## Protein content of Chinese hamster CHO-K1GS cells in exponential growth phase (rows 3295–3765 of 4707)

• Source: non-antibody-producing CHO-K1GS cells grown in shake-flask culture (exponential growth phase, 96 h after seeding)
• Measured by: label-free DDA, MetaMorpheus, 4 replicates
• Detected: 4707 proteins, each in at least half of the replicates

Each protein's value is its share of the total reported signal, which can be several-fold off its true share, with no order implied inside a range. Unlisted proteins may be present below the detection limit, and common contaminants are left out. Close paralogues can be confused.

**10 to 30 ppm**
• Acp1 – Low molecular weight phosphotyrosine protein phosphatase
• Akap11 – A-kinase anchor protein 11
• Ampd2 – AMP deaminase
• Arl6ip1 – ADP ribosylation factor like GTPase 6 interacting protein 1
• Asf1b – Anti-silencing function 1B histone chaperone
• Atp2b4 – Calcium-transporting ATPase
• Atp5f1d – ATP synthase F1 subunit delta
• B3gnt2 – Hexosyltransferase
• Bcap29 – B-cell receptor-associated protein
• C1qtnf5 – C1q and TNF related 5
• C2H12orf10 – Chromosome 2 C12orf10 homolog
• C3H10orf88 – ATPase PAAT isoform X2
• C6H19orf48 – Chromosome 6 C19orf48 homolog
• Camk1 – Calcium/calmodulin dependent protein kinase I
• Carhsp1 – Calcium-regulated heat-stable protein 1
• Ccdc127 – Coiled-coil domain containing 127
• Ccdc80 – Coiled-coil domain-containing protein 80
• Ccnb2 – G2/mitotic-specific cyclin-B2
• Cdc20 – Cell division cycle 20
• Cdc42ep4 – Cdc42 effector protein 4
• Cdca5 – Cell division cycle associated 5
• Cfap36 – Cilia- and flagella-associated protein 36
• Clk3 – dual-specificity kinase
• Cnot9 – CCR4-NOT transcription complex subunit 9
• Dixdc1 – DIX domain containing 1
• DPAGT1 – UDP-N-acetylglucosamine--dolichyl-phosphate N-acetylglucosaminephosphotransferase
• Dpm3 – Dolichol-phosphate mannosyltransferase subunit 3
• Ears2 – Nondiscriminating glutamyl-tRNA synthetase EARS2, mitochondrial
• Echdc1 – Ethylmalonyl-CoA decarboxylase
• Ect2 – Epithelial cell transforming 2
• Elovl1 – Elongation of very long chain fatty acids protein 1
• Elovl7 – Elongation of very long chain fatty acids protein 7
• Emilin1 – EMILIN-1
• Enoph1 – Enolase-phosphatase E1
• Ercc6l – DNA excision repair protein ERCC-6-like
• Ero1b – ERO1-like protein beta
• Extl2 – Exostosin-like 2
• Fads3 – Fatty acid desaturase 3
• Fhl3 – Four and a half LIM domains 3
• Fn3krp – protein-ribulosamine 3-kinase
• Galm – Aldose 1-epimerase
• Gcc2 – GRIP and coiled-coil domain containing 2
• Gipc1 – GIPC PDZ domain containing family member 1
• Glrx – Glutaredoxin-1
• Golph3l – Golgi phosphoprotein 3-like
• Gtse1 – G2 and S phase-expressed protein 1
• H671_3g10501 – Methylmalonyl-CoA epimerase
• H671_7g18352 – pyrroline-5-carboxylate reductase
• H671_xg20761 – Protein FAM50A
• Higd2a – HIG1 domain family member 2A
• Hscb – Co-chaperone protein HscB, mitochondrial
• I79_000149 – Mannosyltransferase
• I79_000407 – Glypican-6
• I79_000615 – Uncharacterized protein DKFZp762I1415
• I79_000711 – RWD domain-containing protein 4
• I79_000774 – E3 ubiquitin-protein ligase listerin
• I79_000805 – Splicing factor, arginine/serine-rich 15
• I79_000816 – GC-rich sequence DNA-binding factor-like
• I79_000897 – Sorting nexin-14
• I79_000906 – NADP-dependent malic enzyme
• I79_000916 – Trophoblast glycoprotein
• I79_001141 – Choline transporter-like protein
• I79_001388 – Large ribosomal subunit protein mL51
• I79_001457 – Ras GTPase-activating protein-binding protein 1
• I79_001515 – Tumor necrosis factor receptor superfamily member 10B
• I79_001595 – Mammalian ependymin-related protein 1
• I79_001646 – Ubiquitin carboxyl-terminal hydrolase 42
• I79_001681 – Guanine nucleotide-binding protein subunit alpha-12
• I79_001771 – ubiquitinyl hydrolase 1
• I79_001788 – Regulator of nonsense transcripts 2
• I79_001791 – Protein transport protein Sec61 subunit alpha isoform 2
• I79_001820 – Glycylpeptide N-tetradecanoyltransferase
• I79_001821 – glycylpeptide N-tetradecanoyltransferase
• I79_001847 – medium-chain acyl-CoA dehydrogenase
• I79_002203 – Transcription initiation factor TFIID subunit 4
• I79_002293 – Exocyst complex component 8
• I79_002347 – Fanconi anemia group D2 protein-like
• I79_002348 – Fanconi anemia group D2 protein-like
• I79_002430 – Casein kinase I isoform delta
• I79_002511 – NEDD9-interacting protein with calponin-likey and LIM domains
• I79_002690 – Syntaxin-8
• I79_002792 – Proteasome subunit beta type-6
• I79_002835 – receptor protein-tyrosine kinase
• I79_002959 – Target of EGR1 protein 1
• I79_003051 – COMM domain-containing protein 9
• I79_003444 – Coiled-coil-helix-coiled-coil-helix domain-containing protein 5
• I79_003517 – Pleckstrin-likey-like domain family B member 2
• I79_003532 – GTP-binding protein 8
• I79_003573 – DnaJ-like subfamily A member 4
• I79_003586 – S phase cyclin A-associated protein in the endoplasmic reticulum
• I79_003729 – Alpha-ketoglutarate-dependent dioxygenase FTO
• I79_003745 – Beta-2-microglobulin
• I79_003770 – Microtubule-associated protein 1A
• I79_003822 – RNA polymerase-associated protein RTF1-like
• I79_003858 – CLIP-associating protein 1
• I79_003902 – Max dimerization protein 3
• I79_003921 – ADP-ribosylation factor-like protein 10
• I79_004074 – V-type proton ATPase subunit D
• I79_004221 – Cyclin-L1
• I79_004280 – Actin-related protein 2/3 complex subunit 3
• I79_004314 – CAP-Gly domain-containing linker protein 1
• I79_004347 – Protein transport protein Sec24A
• I79_004463 – CCR4-NOT transcription complex subunit 10
• I79_004478 – acid phosphatase
• I79_004666 – Envelope glycoprotein
• I79_004823 – ADP-ribosylation factor-like protein 8A
• I79_004852 – Kinesin-like protein KIF14
• I79_004863 – Cyclin-Y
• I79_004985 – X-ray repair cross-complementing protein 5
• I79_005003 – Phosphatidate cytidylyltransferase
• I79_005065 – Cartilage intermediate layer protein 2
• I79_005096 – RNA polymerase II elongation factor ELL
• I79_005109 – Gamma-interferon-inducible lysosomal thiol reductase
• I79_005136 – long-chain-fatty-acid--CoA ligase
• I79_005146 – Large ribosomal subunit protein bL34m
• I79_005216 – 3-oxoacyl-[acyl-carrier-protein] synthase, mitochondrial
• I79_005321 – Cysteine protease
• I79_005332 – carbamoyl-phosphate synthase (ammonia)
• I79_005413 – Spermine synthase
• I79_005538 – asparagine--tRNA ligase
• I79_005594 – Uncharacterized protein CXorf23-like
• I79_005608 – Bromodomain-containing protein 7
• I79_005895 – DNA (cytosine-5-)-methyltransferase
• I79_005965 – Heterogeneous nuclear ribonucleoprotein G
• I79_006198 – Septin
• I79_006241 – Disks large-associated protein 5
• I79_006289 – Acidic leucine-rich nuclear phosphoprotein 32 family member
• I79_006477 – Peroxisomal biogenesis factor 19
• I79_006592 – N-acyl-aliphatic-L-amino acid amidohydrolase
• I79_006647 – Mannose-1-phosphate guanyltransferase beta
• I79_006661 – Ubiquitin carboxyl-terminal hydrolase
• I79_006684 – 18 kDa Sin3-associated polypeptide
• I79_006747 – Mothers against decapentaplegic homolog
• I79_006788 – Brefeldin A-inhibited guanine nucleotide-exchange protein 2
• I79_006826 – Pericentrin
• I79_006843 – Uncharacterized protein C21orf70-like
• I79_006846 – E2 ubiquitin-conjugating enzyme
• I79_006885 – Polyhomeotic-like protein 2
• I79_006938 – 1-acylglycerol-3-phosphate O-acyltransferase ABHD5
• I79_007038 – ubiquitinyl hydrolase 1
• I79_007175 – Zinc finger MYM-type protein 4
• I79_007217 – TBC1 domain family member 5
• I79_007409 – Protein VAC14 homolog
• I79_007445 – Golgin subfamily B member 1
• I79_007533 – Nocturnin
• I79_007556 – NudC domain-containing protein 1
• I79_007596 – Solute carrier family 41 member
• I79_007602 – SLIT-ROBO Rho GTPase-activating protein 2
• I79_007678 – NEDD8 ultimate buster 1
• I79_007796 – Calmodulin
• I79_007878 – Rab11 family-interacting protein 3
• I79_007947 – Hydroxyacylglutathione hydrolase, mitochondrial
• I79_007959 – Sulfhydryl oxidase
• I79_008172 – Perilipin
• I79_008209 – tRNA-dihydrouridine(47) synthase
• I79_008229 – Cdc42-interacting protein 4
• I79_008329 – Uncharacterized protein C19orf43-like
• I79_008384 – cAMP-dependent protein kinase catalytic subunit alpha
• I79_008389 – Serine/threonine-protein kinase N1
• I79_008418 – Vacuolar protein sorting-associated protein 4B
• I79_008484 – HMG box transcription factor BBX
• I79_008571 – Lipid droplet-associated hydrolase
• I79_008723 – Leucine-rich repeat-containing protein 16A
• I79_008735 – Magnesium transporter
• I79_008740 – Tetratricopeptide repeat protein 1
• I79_008747 – Pre-mRNA-splicing factor SLU7
• I79_008996 – Opioid growth factor receptor
• I79_008999 – Glucosamine-6-phosphate isomerase
• I79_009041 – Microprocessor complex subunit DGCR8
• I79_009181 – Lipid phosphate phosphohydrolase 2
• I79_009247 – Transcription factor E2-alpha
• I79_009303 – 60S ribosomal protein L4
• I79_009345 – Neuroblastoma-amplified sequence
• I79_009445 – Protein angel-like 1
• I79_009621 – Ubiquilin-4
• I79_009717 – Hypoxanthine-guanine phosphoribosyltransferase
• I79_009767 – Structural maintenance of chromosomes protein 6
• I79_010016 – Histone H3.3
• I79_010180 – Fibrous sheath-interacting protein 2
• I79_010638 – WW domain-containing oxidoreductase
• I79_010839 – Eukaryotic translation initiation factor 2-alpha kinase 3
• I79_010949 – UPF0465 protein C5orf33-like
• I79_011045 – Afadin
• I79_011166 – Coiled-coil domain-containing protein 167
• I79_011199 – non-specific serine/threonine protein kinase
• I79_011256 – Transmembrane protein 41A
• I79_011279 – Coiled-coil domain-containing protein 72
• I79_011298 – [histone H3]-lysine(36) N-trimethyltransferase
• I79_011562 – Rab GTPase-activating protein 1
• I79_011859 – Calcium/calmodulin-dependent protein kinase type II beta chain
• I79_011915 – Exosome complex exonuclease RRP40
• I79_012171 – Supervillin
• I79_012175 – Zinc finger E-box-binding homeobox 1
• I79_012193 – 60S ribosomal protein L19
• I79_012235 – Muskelin
• I79_012327 – N-acetyltransferase ESCO2
• I79_012329 – Coiled-coil domain-containing protein 25
• I79_012397 – Uncharacterized protein C19orf47-like
• I79_012403 – Flavin reductase
• I79_012419 – Zinc finger protein 512
• I79_012551 – Palmitoyltransferase
• I79_012578 – RUN and FYVE domain-containing protein 1
• I79_012669 – Symplekin
• I79_012726 – Translocating chain-associated membrane protein 1
• I79_012806 – Glyceraldehyde-3-phosphate dehydrogenase, testis-specific
• I79_012808 – Suprabasin
• I79_012954 – Oxysterol-binding protein
• I79_013066 – Dysferlin
• I79_013171 – H-2 class I histocompatibility antigen, D-37 alpha chain
• I79_013213 – Nuclease EXOG, mitochondrial
• I79_013218 – Golgi reassembly-stacking protein 1
• I79_013251 – NADH dehydrogenase [ubiquinone] 1 beta subcomplex subunit 6
• I79_013345 – Fibronectin type-III domain-containing protein 3a
• I79_013363 – EF-hand calcium-binding domain-containing protein 5
• I79_013436 – Syntaxin-17
• I79_013440 – Calcitonin gene-related peptide type 1 receptor
• I79_013483 – Protein timeless-like
• I79_013590 – Zinc transporter
• I79_013619 – Differentially expressed in FDCP 6
• I79_013672 – Dynactin subunit 4
• I79_013684 – E3 ubiquitin-protein ligase
• I79_013759 – 60S ribosomal protein L7
• I79_013837 – Splicing factor Cactin
• I79_013838 – Phosphatidylinositol-4-phosphate 5-kinase type-1 gamma
• I79_013950 – Methyl-CpG-binding protein 2
• I79_013985 – Transcription elongation factor A protein 1
• I79_014015 – Oxysterol-binding protein
• I79_014091 – Putative E3 ubiquitin-protein ligase HERC2
• I79_014198 – Active breakpoint cluster region-related protein
• I79_014336 – 39S ribosomal protein L38, mitochondrial
• I79_014418 – Cyclic AMP-dependent transcription factor ATF-6 alpha
• I79_014657 – Uncharacterized protein C7orf50-like
• I79_014678 – Serum response factor-binding protein 1
• I79_014683 – Protein EMSY
• I79_014770 – Prostaglandin E synthase 2
• I79_014810 – Cyclic AMP-dependent transcription factor ATF-7
• I79_014837 – Epoxide hydrolase 1
• I79_014912 – 2-(3-amino-3-carboxypropyl)histidine synthase subunit 1
• I79_014939 – ADP-ribosylation factor-like protein 15
• I79_014993 – SCY1-like protein 2
• I79_015032 – Stathmin
• I79_015178 – Transmembrane protein 194A
• I79_015198 – Phosphatidylinositol 5-phosphate 4-kinase type-2 gamma
• I79_015205 – Cyclin-dependent kinase 4
• I79_015248 – G-protein coupled receptor 143
• I79_015539 – Poliovirus receptor-related protein 3
• I79_015557 – Transmembrane emp24 domain-containing protein 2
• I79_015559 – Translation initiation factor eIF-2B subunit alpha
• I79_015560 – General transcription factor IIH subunit 3
• I79_015569 – Nuclear receptor corepressor 2
• I79_015820 – Poly(A) RNA polymerase, mitochondrial
• I79_015837 – Malic enzyme
• I79_015997 – Transcription factor COE2
• I79_016081 – DNA polymerase
• I79_016282 – DNA repair protein XRCC1
• I79_016304 – Multiple PDZ domain protein
• I79_016365 – Endoribonuclease Dicer
• I79_016397 – Polycystic kidney disease 2-like 1 protein
• I79_016437 – Helicase SKI2W
• I79_016441 – Histone-lysine N-methyltransferase, H3 lysine-9 specific 3
• I79_016462 – Protein BAT5
• I79_016548 – UPF0681 protein KIAA1033
• I79_016554 – Serine/threonine-protein phosphatase
• I79_016555 – DNA primase large subunit
• I79_016680 – Peptide deformylase
• I79_016698 – Clusterin-associated protein 1
• I79_016809 – Protein NPAT
• I79_016932 – WD repeat-containing protein 91
• I79_016955 – Retinitis pigmentosa 9 protein-like
• I79_017042 – Zinc finger CCCH domain-containing protein 4
• I79_017059 – Bystin
• I79_017109 – MORC family CW-type zinc finger protein 2A
• I79_017191 – Cohesin subunit SA-1
• I79_017402 – Ski oncogene
• I79_017414 – Testican-2
• I79_017432 – Smoothelin
• I79_017442 – non-specific serine/threonine protein kinase
• I79_017632 – GTP-binding protein 1
• I79_017691 – Annexin
• I79_017762 – Protein SCO2-like, mitochondrial
• I79_017901 – Serine/threonine-protein phosphatase 4 regulatory subunit 3A
• I79_017951 – Platelet-activating factor acetylhydrolase
• I79_017983 – DNA-directed RNA polymerases I, II, and III subunit RPABC5
• I79_018060 – N-acetyltransferase MAK3-like
• I79_018096 – Transforming acidic coiled-coil-containing protein 2
• I79_018138 – Suppression of tumorigenicity 5
• I79_018439 – Adaptin ear-binding coat-associated protein 1
• I79_018445 – F-box-like/WD repeat-containing protein TBL1XR1
• I79_018526 – ADP-ribosylation factor-like protein 6-interacting protein 4
• I79_018549 – DNA-directed RNA polymerases I, II, and III subunit RPABC2
• I79_018639 – histidine--tRNA ligase
• I79_018795 – Integrator complex subunit 7
• I79_018841 – Septin-7
• I79_018968 – Arf-GAP domain and FG repeats-containing protein 2
• I79_019035 – Zinc finger protein 385A
• I79_019252 – WD repeat-containing protein 33
• I79_019261 – ADP-ribosylation factor-like protein 1
• I79_019275 – Protein transport protein sec16
• I79_019343 – Sidoreflexin
• I79_019411 – Histone-lysine N-methyltransferase SETD1A
• I79_019494 – Mediator of RNA polymerase II transcription subunit 12
• I79_019508 – Transmembrane anterior posterior transformation protein 1
• I79_019522 – Protein spinster homolog 1
• I79_019528 – PRUNE2
• I79_019704 – Anaphase-promoting complex subunit 4
• I79_019732 – Msx2-interacting protein
• I79_019737 – MACRO domain-containing protein 1
• I79_019891 – Macrophage-expressed gene 1 protein
• I79_019945 – GTPase-activating protein and VPS9 domain-containing protein 1
• I79_020097 – RING-type E3 ubiquitin transferase
• I79_020199 – Glutaminase kidney isoform, mitochondrial
• I79_020441 – dolichyl-P-Glc:Glc2Man9GlcNAc2-PP-dolichol alpha-1,2-glucosyltransferase
• I79_020445 – Zinc finger Ran-binding domain-containing protein 2
• I79_020455 – Methyl-CpG-binding domain protein 2
• I79_020697 – Glycerol-3-phosphate acyltransferase 1, mitochondrial
• I79_020767 – Mini-chromosome maintenance complex-binding protein
• I79_020801 – cyclic pyranopterin monophosphate synthase
• I79_020852 – Protein Shroom2
• I79_021004 – Putative ATP-dependent RNA helicase DDX20
• I79_021041 – NF-kappa-B essential modulator
• I79_021124 – Putative bifunctional methylenetetrahydrofolate dehydrogenase/cyclohydrolase 2
• I79_021242 – Large ribosomal subunit protein uL16
• I79_021281 – von Willebrand factor A domain-containing protein 5A
• I79_021504 – Phosphatidylinositol 3,4,5-trisphosphate 5-phosphatase 2
• I79_021723 – Transcription initiation factor TFIID subunit 10
• I79_021878 – Zinc transporter ZIP10
• I79_021881 – Protein-tyrosine sulfotransferase
• I79_022120 – Elongation factor Tu GTP-binding domain-containing protein 1
• I79_022224 – Non-structural maintenance of chromosomes element 4
• I79_022301 – Calcium/calmodulin-dependent protein kinase type II subunit delta
• I79_022303 – Pre-mRNA-splicing factor SYF2
• I79_022515 – Serine/threonine-protein phosphatase
• I79_022534 – Amidophosphoribosyltransferase
• I79_022539 – CWF19-like protein 2
• I79_022778 – GCS light chain
• I79_022890 – UPF0378 protein KIAA0100
• I79_022940 – Sorting nexin-27
• I79_023104 – CCR4-NOT transcription complex subunit 2
• I79_023283 – Ras-related GTP-binding protein
• I79_023386 – Vacuolar protein sorting-associated protein 33B
• I79_023393 – Semaphorin-4B
• I79_023486 – Endophilin-B1
• I79_023827 – KN motif and ankyrin repeat domain-containing protein 1
• I79_023844 – RING-type E3 ubiquitin transferase
• I79_023898 – Twinkle protein, mitochondrial
• I79_023941 – 28S rRNA (uridine-N(3))-methyltransferase
• I79_023963 – ER lumen protein-retaining receptor 3
• I79_024030 – Cytochrome P450
• I79_024041 – Adaptin ear-binding coat-associated protein 2
• I79_024231 – Lipoamide acyltransferase component of branched-chain alpha-keto acid dehydrogenase complex, mitochondrial
• I79_024236 – Sperm-associated antigen 5
• I79_024278 – Protein transport protein Sec24D
• I79_024353 – Adenylyl-sulfate kinase
• I79_024385 – Non-structural maintenance of chromosomes element 1 homolog
• I79_024485 – THO complex subunit 2
• I79_024489 – 28S ribosomal protein S2, mitochondrial
• I79_024590 – Neuronal calcium sensor 1
• I79_024599 – Retinol dehydrogenase 13
• I79_024680 – Zinc-binding alcohol dehydrogenase domain-containing protein 2
• I79_024882 – non-specific serine/threonine protein kinase
• I79_025071 – Methionine aminopeptidase 1
• I79_025096 – PDZ and LIM domain protein 5
• I79_025117 – Metastasis suppressor protein 1
• I79_025189 – Protein NDRG1
• I79_025226 – Thioredoxin, mitochondrial
• I79_025414 – Tubulin alpha-1A chain
• I79_025417 – Transcription termination factor 1
• I79_025527 – Mitochondrial intermembrane space import and assembly protein 40
• I79_025642 – 28S ribosomal protein S18c, mitochondrial
• I79_025719 – Tight junction protein ZO-2
• I79_025739 – WD repeat-containing protein 67
• I79_025793 – RING finger protein 139
• I79_025948 – Coiled-coil domain-containing protein 137
• I79_026076 – ATP-dependent RNA helicase DHX8
• I79_026147 – ATP-dependent RNA helicase DHX8
• Isca2 – Iron-sulfur cluster assembly 2 homolog, mitochondrial
• Jagn1 – Protein jagunal homolog 1
• Lcmt1 – Leucine carboxyl methyltransferase 1
• Lipa – Lipase
• LOC100750526 – PNKD, MBL domain containing
• LOC100751184 – Acyl-CoA desaturase
• LOC100754672 – Polycomb complex protein BMI-1
• LOC100758725 – Cytochrome c oxidase assembly protein COX16 homolog, mitochondrial
• LOC100759549 – Coiled-coil-helix-coiled-coil-helix domain-containing protein 8
• LOC100767578 – Eukaryotic peptide chain release factor GTP-binding subunit ERF3B
• LOC103159882 – Protein transport protein Sec61 subunit gamma
• Maip1 – M-AAA protease-interacting protein 1, mitochondrial isoform X1
• Man2a2 – Alpha-mannosidase
• Man2b1 – Alpha-mannosidase
• Men1 – Menin
• Mettl3 – mRNA m(6)A methyltransferase
• Micos13 – MICOS complex subunit MIC13
• Mpi – Mannose-6-phosphate isomerase
• Mrpl57 – Mitochondrial ribosomal protein L57
• Mtfr1l – Mitochondrial fission regulator
• Mtrf1 – Mitochondrial translation release factor 1
• Mtrf1l – Mitochondrial translational release factor 1 like
• Myh11 – Myosin-11
• NADH2 – NADH-ubiquinone oxidoreductase chain 2
• Ncaph2 – Condensin-2 complex subunit H2
• Nek7 – NEK6-subfamily protein kinase
• Nfyc – Nuclear transcription factor Y subunit gamma
• Nmnat1 – Nicotinamide-nucleotide adenylyltransferase
• Nrbp1 – Nuclear receptor binding protein 1
• Nrf1 – Nuclear respiratory factor 1
• Nuf2 – Kinetochore protein Nuf2
• Nup42 – Nucleoporin NUP42 isoform X3
• Nxt1 – NTF2-related export protein
• Orc2 – Origin recognition complex subunit 2
• Ormdl3 – ORM1-like protein
• Pdcl3 – Phosducin-like protein 3
• Pef1 – Peflin
• Phc1 – Polyhomeotic homolog 1
• Pigq – Phosphatidylinositol N-acetylglucosaminyltransferase subunit Q
• PIGU – GPI-anchor transamidase component PIGU
• Pip5k1a – Phosphatidylinositol 4-phosphate 5-kinase type-1 alpha isoform X1
• Pkmyt1 – non-specific serine/threonine protein kinase
• Pld3 – 5'-3' exonuclease PLD3
• Plscr3 – Phospholipid scramblase
• Pmm2 – Phosphomannomutase
• Pop7 – Ribonuclease P protein subunit p20
• Prim1 – DNA primase
• Prrg1 – Proline rich and Gla domain 1
• Psmg1 – Proteasome assembly chaperone 1
• Psmg4 – Proteasome assembly chaperone 4
• Ptcd2 – Pentatricopeptide repeat-containing protein 2, mitochondrial
• Pudp – Haloacid dehalogenase-like hydrolase domain-containing protein 1A
• Ralbp1 – RalA-binding protein 1
• Rex1bd – Required for excision 1-B domain containing
• Rpusd4 – Pseudouridylate synthase RPUSD4, mitochondrial
• Sdhaf4 – Succinate dehydrogenase assembly factor 4, mitochondrial
• Sephs1 – Selenide, water dikinase 1
• Sh3bgrl3 – SH3 domain-binding glutamic acid-rich-like protein
• Shcbp1 – SHC SH2 domain-binding protein 1
• Slc39a14 – Metal cation symporter ZIP14
• Smarcd1 – SWI/SNF-related matrix-associated actin-dependent regulator of chromatin subfamily D member 1
• Smim20 – Small integral membrane protein 20
• Snx33 – Sorting nexin
• Spg21 – Maspardin
• Srxn1 – sulfiredoxin
• Taf6 – Transcription initiation factor TFIID subunit 6
• Tcf12 – Transcription factor 12
• Tgfbr2 – TGF-beta receptor type-2
• Tia1 – Nucleolysin TIA-1
• Timm8b – Mitochondrial import inner membrane translocase subunit
• Tjap1 – Tight junction-associated protein 1
• Tkfc – Triokinase/FMN cyclase
• Tmem128 – Transmembrane protein
• Tmem186 – Transmembrane protein 186
• Tmem256 – Transmembrane protein 256
• Tmppe – Transmembrane protein with metallophosphoesterase domain
• Tmub1 – Transmembrane and ubiquitin-like domain-containing protein 1
• Tomm5 – Mitochondrial import receptor subunit TOM5 homolog
• Tspan9 – Tetraspanin
• Tspo – Translocator protein
• Ttc17 – Tetratricopeptide repeat domain 17
• Uaca – Uveal autoantigen with coiled-coil domains and ankyrin repeats
• Uba3 – NEDD8-activating enzyme E1 catalytic subunit
• Ubr2 – E3 ubiquitin-protein ligase
• Uimc1 – BRCA1-A complex subunit RAP80
• Urod – Uroporphyrinogen decarboxylase
• Usp33 – Ubiquitin carboxyl-terminal hydrolase
• Vamp4 – Vesicle-associated membrane protein 4
• Vma21 – Vacuolar ATPase assembly factor VMA21
• Washc1 – WAS protein family-like 1
• Wwp2 – E3 ubiquitin-protein ligase
• Yipf6 – Protein YIPF
• Zc3h7b – Zinc finger CCCH domain-containing protein 7B
• Zc3h8 – Zinc finger CCCH domain-containing protein 8
• Zfpl1 – Zinc finger protein-like 1
• Zhx1 – Zinc fingers and homeoboxes protein 1